Equus caballus RPS28 ribosomal protein S28

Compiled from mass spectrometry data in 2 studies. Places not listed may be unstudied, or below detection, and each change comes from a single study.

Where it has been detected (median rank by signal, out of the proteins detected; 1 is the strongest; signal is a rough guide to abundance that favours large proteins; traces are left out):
- dental pulp [rank 390 of 880 (1 study)]
- left atrium [rank 980 of 4500 (1 study)]
- left ventricle [rank 1300 of 4500 (1 study)]
- right ventricle [rank 1300 of 4600 (1 study)]
- right atrium [rank 1400 of 4800 (1 study)]